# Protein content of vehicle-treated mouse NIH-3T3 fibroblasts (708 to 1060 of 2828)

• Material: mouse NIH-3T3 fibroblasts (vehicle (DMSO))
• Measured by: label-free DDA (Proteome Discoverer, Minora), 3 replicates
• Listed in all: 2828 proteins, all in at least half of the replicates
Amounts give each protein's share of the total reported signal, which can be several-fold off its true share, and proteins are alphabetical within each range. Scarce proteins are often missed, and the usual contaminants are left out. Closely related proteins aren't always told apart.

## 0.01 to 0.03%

| Gene | Description |
| --- | --- |
| Acaca | Acetyl-CoA carboxylase 1 |
| Acot7 | Cytosolic acyl coenzyme A thioester hydrolase |
| Add3 | Gamma-adducin |
| Adk | Adenosine kinase |
| Afdn | Afadin |
| Ak1 | Adenylate kinase isoenzyme 1 |
| Alyref | THO complex subunit 4 |
| Anp32e | Acidic leucine-rich nuclear phosphoprotein 32 family member E |
| Ap3b1 | AP-3 complex subunit beta-1 |
| Arhgap1 | Rho GTPase-activating protein 1 |
| Arpc4 | Actin-related protein 2/3 complex subunit 4 |
| Atp2b1 | Plasma membrane calcium-transporting ATPase 1 |
| Atp5me | ATP synthase F(0) complex subunit e, mitochondrial |
| Atp5pf | ATP synthase peripheral stalk subunit F6, mitochondrial |
| Atxn2 | Ataxin-2 |
| Bag6 | Large proline-rich protein BAG6 |
| Baiap2 | BAR/IMD domain-containing adapter protein 2 |
| Bclaf1 | Bcl-2-associated transcription factor 1 |
| Blvra | Biliverdin reductase A |
| Bola2 | BolA-like protein 2 |
| Bop1 | Ribosome biogenesis protein BOP1 |
| Brcc3 | Lys-63-specific deubiquitinase BRCC36 |
| Btf3 | Transcription factor BTF3 |
| Bub3 | Mitotic checkpoint protein BUB3 |
| Bzw1 | eIF5-mimic protein 2 |
| Capns1 | Calpain small subunit 1 |
| Carhsp1 | Calcium-regulated heat stable protein 1 |
| Cat | Catalase |
| Cav1 | Caveolin-1 |
| Cavin2 | Caveolae-associated protein 2 |
| Cavin3 | Caveolae-associated protein 3 |
| Cd2ap | CD2-associated protein |
| Cd34 | Hematopoietic progenitor cell antigen CD34 |
| Cdk6 | Cyclin-dependent kinase 6 |
| Cfl2 | Cofilin-2 |
| Chchd3 | MICOS complex subunit Mic19 |
| Chd4 | Chromodomain-helicase-DNA-binding protein 4 |
| Chmp4b | Charged multivesicular body protein 4b |
| Chordc1 | Cysteine and histidine-rich domain-containing protein 1 |
| Ckap5 | Cytoskeleton-associated protein 5 |
| Clta | Clathrin light chain A |
| Cnot1 | CCR4-NOT transcription complex subunit 1 |
| Cnpy2 | Protein canopy homolog 2 |
| Cobll1 | Cordon-bleu protein-like 1 |
| Copb1 | Coatomer subunit beta |
| Cops4 | COP9 signalosome complex subunit 4 |
| Cops8 | COP9 signalosome complex subunit 8 |
| Copz1 | Coatomer subunit zeta-1 |
| Cox6b1 | Cytochrome c oxidase subunit 6B1 |
| Cpne1 | Copine-1 |
| Csde1 | Cold shock domain-containing protein E1 |
| Csnk2a1 | Casein kinase II subunit alpha |
| Csnk2b | Casein kinase II subunit beta |
| Csrp1 | Cysteine and glycine-rich protein 1 |
| Csrp2 | Cysteine and glycine-rich protein 2 |
| Ctnna1 | Catenin alpha-1 |
| Ctsb | Cathepsin B |
| Cyc1 | Cytochrome c1, heme protein, mitochondrial |
| Cyfip1 | Cytoplasmic FMR1-interacting protein 1 |
| Dap | Death-associated protein 1 |
| Dcps | m7GpppX diphosphatase |
| Dctn1 | Dynactin subunit 1 |
| Ddost | Dolichyl-diphosphooligosaccharide--protein glycosyltransferase 48 kDa subunit |
| Ddx39a | ATP-dependent RNA helicase DDX39A |
| Ddx42 | ATP-dependent RNA helicase DDX42 |
| Ddx52 | Probable ATP-dependent RNA helicase DDX52 |
| Ddx6 | Probable ATP-dependent RNA helicase DDX6 |
| Dkc1 | H/ACA ribonucleoprotein complex subunit DKC1 |
| Dlat | Dihydrolipoyllysine-residue acetyltransferase component of pyruvate dehydrogenase complex, mitochondrial |
| Dnaja2 | DnaJ homolog subfamily A member 2 |
| Dnm2 | Dynamin-2 |
| Dnmt1 | DNA (cytosine-5)-methyltransferase 1 |
| Dnpep | Aspartyl aminopeptidase |
| Dync1i2 | Cytoplasmic dynein 1 intermediate chain 2 |
| Dynlrb1 | Dynein light chain roadblock-type 1 |
| Eci1 | Enoyl-CoA delta isomerase 1, mitochondrial |
| Edc4 | Enhancer of mRNA-decapping protein 4 |
| Eif3e | Eukaryotic translation initiation factor 3 subunit E |
| Eif3l | Eukaryotic translation initiation factor 3 subunit L |
| Eif4a3 | Eukaryotic initiation factor 4A-III |
| Eif4g2 | Eukaryotic translation initiation factor 4 gamma 2 |
| Eif5b | Eukaryotic translation initiation factor 5B |
| Eif6 | Eukaryotic translation initiation factor 6 |
| Elob | Elongin-B |
| Erh | Enhancer of rudimentary homolog |
| Fah | Fumarylacetoacetase |
| Fam162a | Protein FAM162A |
| Farsb | Phenylalanine--tRNA ligase beta subunit |
| Fen1 | Flap endonuclease 1 |
| Fer | Tyrosine-protein kinase Fer |
| Fip1l1 | Pre-mRNA 3'-end-processing factor FIP1 |
| Fkbp10 | Peptidyl-prolyl cis-trans isomerase FKBP10 |
| Fkbp2 | Peptidyl-prolyl cis-trans isomerase FKBP2 |
| Fkbp3 | Peptidyl-prolyl cis-trans isomerase FKBP3 |
| Fkbp9 | Peptidyl-prolyl cis-trans isomerase FKBP9 |
| Flii | Protein flightless-1 homolog |
| Fth1 | Ferritin heavy chain |
| Ftl1 | Ferritin light chain 1 |
| Fxr1 | RNA-binding protein FXR1 |
| Galk1 | Galactokinase |
| Glod4 | Glyoxalase domain-containing protein 4 |
| Gls | Glutaminase kidney isoform, mitochondrial |
| Gmps | GMP synthase [glutamine-hydrolyzing] |
| Gnb1 | Guanine nucleotide-binding protein G(I)/G(S)/G(T) subunit beta-1 |
| Hmgb3 | High mobility group protein B3 |
| Hmgcs1 | Hydroxymethylglutaryl-CoA synthase, cytoplasmic |
| Hmox2 | Heme oxygenase 2 |
| Hnrnpa0 | Heterogeneous nuclear ribonucleoprotein A0 |
| Hp1bp3 | Heterochromatin protein 1-binding protein 3 |
| Hspa1l | Heat shock 70 kDa protein 1-like |
| Hspb8 | Heat shock protein beta-8 |
| Iap | IgE-binding protein |
| Ifrd1 | Interferon-related developmental regulator 1 |
| Igbp1 | Immunoglobulin-binding protein 1 |
| Igf2bp2 | Insulin-like growth factor 2 mRNA-binding protein 2 |
| Igf2bp3 | Insulin-like growth factor 2 mRNA-binding protein 3 |
| Ilf2 | Interleukin enhancer-binding factor 2 |
| Impa1 | Inositol monophosphatase 1 |
| Impdh2 | Inosine-5'-monophosphate dehydrogenase 2 |
| Inf2 | Inverted formin-2 |
| Ipo5 | Importin-5 |
| Itgav | Integrin alpha-V |
| Jpt1 | Jupiter microtubule associated homolog 1 |
| Jpt2 | Jupiter microtubule associated homolog 2 |
| Khdrbs1 | KH domain-containing, RNA-binding, signal transduction-associated protein 1 |
| Kif5b | Kinesin-1 heavy chain |
| Lancl2 | LanC-like protein 2 |
| Larp1 | La-related protein 1 |
| Lbr | Delta(14)-sterol reductase LBR |
| Ldhb | L-lactate dehydrogenase B chain |
| Letm1 | Mitochondrial proton/calcium exchanger protein |
| Lig1 | DNA ligase 1 |
| Lmnb2 | Lamin-B2 |
| Lonp1 | Lon protease homolog, mitochondrial |
| Lrpprc | Leucine-rich PPR motif-containing protein, mitochondrial |
| Lsm12 | Protein LSM12 |
| Lsm4 | U6 snRNA-associated Sm-like protein LSm4 |
| Lypla1 | Acyl-protein thioesterase 1 |
| Mat2a | S-adenosylmethionine synthase isoform type-2 |
| Metap2 | Methionine aminopeptidase 2 |
| Mfge8 | Lactadherin |
| Mpst | 3-mercaptopyruvate sulfurtransferase |
| Mrpl12 | Large ribosomal subunit protein bL12m |
| Mrpl43 | Large ribosomal subunit protein mL43 |
| Mta2 | Metastasis-associated protein MTA2 |
| Mtatp8 | ATP synthase F(0) complex subunit 8 |
| Mtpn | Myotrophin |
| Myg1 | MYG1 exonuclease |
| Myo1b | Unconventional myosin-Ib |
| Myo1e | Unconventional myosin-Ie |
| Naa15 | N-alpha-acetyltransferase 15, NatA auxiliary subunit |
| Naa50 | N-alpha-acetyltransferase 50 |
| Nans | N-acetylneuraminate-9-phosphate synthase |
| Nap1l4 | Nucleosome assembly protein 1-like 4 |
| Nmt1 | Glycylpeptide N-tetradecanoyltransferase 1 |
| Nnt | NAD(P) transhydrogenase, mitochondrial |
| Nop53 | Ribosome biogenesis protein NOP53 |
| Nsf | Vesicle-fusing ATPase |
| Nudc | Nuclear migration protein nudC |
| Nudt21 | Cleavage and polyadenylation specificity factor subunit 5 |
| Nudt5 | ADP-sugar pyrophosphatase |
| Nufip2 | FMR1-interacting protein NUFIP2 |
| Oga | Protein O-GlcNAcase |
| Ostf1 | Osteoclast-stimulating factor 1 |
| Pabpn1 | Polyadenylate-binding protein 2 |
| Pafah1b2 | Platelet-activating factor acetylhydrolase IB subunit alpha2 |
| Papss1 | Bifunctional 3'-phosphoadenosine 5'-phosphosulfate synthase 1 |
| Pcnp | PEST proteolytic signal-containing nuclear protein |
| Pdha1 | Pyruvate dehydrogenase E1 component subunit alpha, somatic form, mitochondrial |
| Pfdn1 | Prefoldin subunit 1 |
| Pfkl | ATP-dependent 6-phosphofructokinase, liver type |
| Pgm1 | Phosphoglucomutase-1 |
| Pgrmc1 | Membrane-associated progesterone receptor component 1 |
| Pgrmc2 | Membrane-associated progesterone receptor component 2 |
| Phpt1 | 14 kDa phosphohistidine phosphatase |
| Plp2 | Proteolipid protein 2 |
| Por | NADPH--cytochrome P450 reductase |
| Ppp1cb | Serine/threonine-protein phosphatase PP1-beta catalytic subunit |
| Ppp1r2 | Protein phosphatase inhibitor 2 |
| Ppp3ca | Protein phosphatase 3 catalytic subunit alpha |
| Prdx5 | Peroxiredoxin-5, mitochondrial |
| Prkca | Protein kinase C alpha type |
| Prpf3 | U4/U6 small nuclear ribonucleoprotein Prp3 |
| Prpf6 | Pre-mRNA-processing factor 6 |
| Prrc2c | Protein PRRC2C |
| Psma3 | Proteasome subunit alpha type-3 |
| Psmb4 | Proteasome subunit beta type-4 |
| Psmb5 | Proteasome subunit beta type-5 |
| Psmb6 | Proteasome subunit beta type-6 |
| Psmb7 | Proteasome subunit beta type-7 |
| Psmd12 | 26S proteasome non-ATPase regulatory subunit 12 |
| Psmd13 | 26S proteasome non-ATPase regulatory subunit 13 |
| Psmd6 | 26S proteasome non-ATPase regulatory subunit 6 |
| Psme3 | Proteasome activator complex subunit 3 |
| Ptgr1 | Prostaglandin reductase 1 |
| Ptgs2 | Prostaglandin G/H synthase 2 |
| Ptms | Parathymosin |
| Pycr2 | Pyrroline-5-carboxylate reductase 2 |
| Pycr3 | Pyrroline-5-carboxylate reductase 3 |
| Rab5c | Ras-related protein Rab-5C |
| Rab6a | Ras-related protein Rab-6A |
| Raly | RNA-binding protein Raly |
| Ranbp2 | E3 SUMO-protein ligase RanBP2 |
| Rbm28 | RNA-binding protein 28 |
| Rbm39 | RNA-binding protein 39 |
| Rbm8a | RNA-binding protein 8A |
| Rbms1 | RNA-binding motif, single-stranded-interacting protein 1 |
| Rcc1 | Regulator of chromosome condensation |
| Rcn1 | Reticulocalbin-1 |
| Rnps1 | RNA-binding protein with serine-rich domain 1 |
| Rock2 | Rho-associated protein kinase 2 |
| Rpn2 | Dolichyl-diphosphooligosaccharide--protein glycosyltransferase subunit 2 |
| Rps27l | Small ribosomal subunit protein eS27-like |
| Rrm1 | Ribonucleoside-diphosphate reductase large subunit |
| Rrs1 | Ribosome biogenesis regulatory protein homolog |
| Ruvbl2 | RuvB-like 2 |
| Sae1 | SUMO-activating enzyme subunit 1 |
| Safb | Scaffold attachment factor B1 |
| Scp2 | Sterol carrier protein 2 |
| Sec13 | Protein SEC13 homolog |
| Sec22b | Vesicle-trafficking protein SEC22b |
| Sec31a | Protein transport protein Sec31A |
| Sec63 | Translocation protein SEC63 homolog |
| Sfxn3 | Sideroflexin-3 |
| Sh3kbp1 | SH3 domain-containing kinase-binding protein 1 |
| Shmt1 | Serine hydroxymethyltransferase, cytosolic |
| Skp1 | S-phase kinase-associated protein 1 |
| Smarca5 | SWI/SNF-related matrix-associated actin-dependent regulator of chromatin subfamily A member 5 |
| Smarcc2 | SWI/SNF complex subunit SMARCC2 |
| Smc1a | Structural maintenance of chromosomes protein 1A |
| Smc4 | Structural maintenance of chromosomes protein 4 |
| Snrnp200 | U5 small nuclear ribonucleoprotein 200 kDa helicase |
| Snrnp70 | U1 small nuclear ribonucleoprotein 70 kDa |
| Snrpa | U1 small nuclear ribonucleoprotein A |
| Snrpd3 | Small nuclear ribonucleoprotein Sm D3 |
| Snrpe | Small nuclear ribonucleoprotein E |
| Snrpf | Small nuclear ribonucleoprotein F |
| Snu13 | NHP2-like protein 1 |
| Snw1 | SNW domain-containing protein 1 |
| Snx12 | Sorting nexin-12 |
| Sparc | SPARC |
| Specc1 | Cytospin-B |
| Spr | Sepiapterin reductase |
| Src | Proto-oncogene tyrosine-protein kinase Src |
| Srm | Spermidine synthase |
| Srrt | Serrate RNA effector molecule homolog |
| Srsf10 | Serine/arginine-rich splicing factor 10 |
| Srsf5 | Serine/arginine-rich splicing factor 5 |
| Ssr4 | Translocon-associated protein subunit delta |
| Stub1 | E3 ubiquitin-protein ligase CHIP |
| Suclg2 | Succinate--CoA ligase [GDP-forming] subunit beta, mitochondrial |
| Supt16h | FACT complex subunit SPT16 |
| Tbcb | Tubulin-folding cofactor B |
| Tcea1 | Transcription elongation factor A protein 1 |
| Tdrkh | Tudor and KH domain-containing protein |
| Tfrc | Transferrin receptor protein 1 |
| Thrap3 | Thyroid hormone receptor-associated protein 3 |
| Tjp1 | Tight junction protein 1 |
| Tkfc | Triokinase/FMN cyclase |
| Tmed10 | Transmembrane emp24 domain-containing protein 10 |
| Tmpo | Lamina-associated polypeptide 2, isoforms alpha/zeta |
| Tnpo1 | Transportin-1 |
| Tnrc6b | Trinucleotide repeat-containing gene 6B protein |
| Tomm22 | Mitochondrial import receptor subunit TOM22 homolog |
| Tpd52l2 | Tumor protein D54 |
| Tpm2 | Tropomyosin beta chain |
| Tra2b | Transformer-2 protein homolog beta |
| Tsc22d1 | TSC22 domain family protein 1 |
| Tuba1c | Tubulin alpha-1C chain |
| Tubb1 | Tubulin beta-1 chain |
| Txndc17 | Thioredoxin domain-containing protein 17 |
| Txnl1 | Thioredoxin-like protein 1 |
| U2surp | U2 snRNP-associated SURP motif-containing protein |
| Ubap2l | Ubiquitin-associated protein 2-like |
| Ube2k | Ubiquitin-conjugating enzyme E2 K |
| Ube2m | NEDD8-conjugating enzyme Ubc12 |
| Uqcrc2 | Cytochrome b-c1 complex subunit 2, mitochondrial |
| Usp14 | Ubiquitin carboxyl-terminal hydrolase 14 |
| Vapb | Vesicle-associated membrane protein-associated protein B |
| Vasp | Vasodilator-stimulated phosphoprotein |
| Vcan | Versican core protein |
| Vps35 | Vacuolar protein sorting-associated protein 35 |
| Vwa5a | von Willebrand factor A domain-containing protein 5A |
| Wnk1 | Serine/threonine-protein kinase WNK1 |
| Xrn2 | 5'-3' exoribonuclease 2 |
| Ybx3 | Y-box-binding protein 3 |
| Yme1l1 | ATP-dependent zinc metalloprotease YME1L1 |
| Znrd2 | Protein ZNRD2 |

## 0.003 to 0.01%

| Gene name | Protein name |
| --- | --- |
| Adat2 | tRNA-specific adenosine deaminase 2 |
| Aldh16a1 | Aldehyde dehydrogenase family 16 member A1 |
| Ap2a1 | AP-2 complex subunit alpha-1 |
| Ap2m1 | AP-2 complex subunit mu |
| Apex1 | DNA repair nuclease/redox regulator APEX1 |
| Atp6v1e1 | V-type proton ATPase subunit E 1 |
| Camk2d | Calcium/calmodulin-dependent protein kinase type II subunit delta |
| Casp8ap2 | CASP8-associated protein 2 |
| Ccar1 | Cell division cycle and apoptosis regulator protein 1 |
| Cd248 | Endosialin |
| Cd81 | CD81 antigen |
| Cltb | Clathrin light chain B |
| Cops3 | COP9 signalosome complex subunit 3 |
| Cox6c | Cytochrome c oxidase subunit 6C |
| Ctsa | Lysosomal protective protein |
| Ctsz | Cathepsin Z |
| Drg1 | Developmentally-regulated GTP-binding protein 1 |
| Efl1 | Elongation factor-like GTPase 1 |
| Eif2s2 | Eukaryotic translation initiation factor 2 subunit 2 |
| Eif3f | Eukaryotic translation initiation factor 3 subunit F |
| Ewsr1 | RNA-binding protein EWS |
| Farsa | Phenylalanine--tRNA ligase alpha subunit |
| Fkbp5 | Peptidyl-prolyl cis-trans isomerase FKBP5 |
| G3bp2 | Ras GTPase-activating protein-binding protein 2 |
| Gaa | Lysosomal alpha-glucosidase |
| Hint2 | Adenosine 5'-monophosphoramidase HINT2 |
| Iars1 | Isoleucine--tRNA ligase, cytoplasmic |
| Idh3a | Isocitrate dehydrogenase [NAD] subunit alpha, mitochondrial |
| Ilf3 | Interleukin enhancer-binding factor 3 |
| Memo1 | Protein MEMO1 |
| Mlkl | Mixed lineage kinase domain-like protein |
| Mtdh | Protein LYRIC |
| Mtrex | Exosome RNA helicase MTR4 |
| Naxe | NAD(P)H-hydrate epimerase |
| Nrbf2 | Nuclear receptor-binding factor 2 |
| Nutf2 | Nuclear transport factor 2 |
| Otub1 | Ubiquitin thioesterase OTUB1 |
| Pcmt1 | Protein-L-isoaspartate(D-aspartate) O-methyltransferase |
| Pds5b | Sister chromatid cohesion protein PDS5 homolog B |
| Ppp1r14b | Protein phosphatase 1 regulatory subunit 14B |
| Psmb2 | Proteasome subunit beta type-2 |
| Psmd9 | 26S proteasome non-ATPase regulatory subunit 9 |
| Ptgs1 | Prostaglandin G/H synthase 1 |
| Ptpa | Serine/threonine-protein phosphatase 2A activator |
| Qki | KH domain-containing RNA-binding protein QKI |
| Rab3gap1 | Rab3 GTPase-activating protein catalytic subunit |
| Rad23b | UV excision repair protein RAD23 homolog B |
| Raver1 | Ribonucleoprotein PTB-binding 1 |
| Rbms2 | RNA-binding motif, single-stranded-interacting protein 2 |
| Slc39a7 | Zinc transporter SLC39A7 |
| Snrpc | U1 small nuclear ribonucleoprotein C |
| Snx1 | Sorting nexin-1 |
| Snx9 | Sorting nexin-9 |
| Spcs2 | Signal peptidase complex subunit 2 |
| Sqor | Sulfide:quinone oxidoreductase, mitochondrial |
| Srsf6 | Serine/arginine-rich splicing factor 6 |
| Sugt1 | Protein SGT1 homolog |
| Tes | Testin |
| Thop1 | Thimet oligopeptidase |
| Tjp2 | Tight junction protein 2 |
| Ube2v2 | Ubiquitin-conjugating enzyme E2 variant 2 |
| Umps | Uridine 5'-monophosphate synthase |
| Uso1 | General vesicular transport factor p115 |
| Xdh | Xanthine dehydrogenase/oxidase |
| Zc3h4 | Zinc finger CCCH domain-containing protein 4 |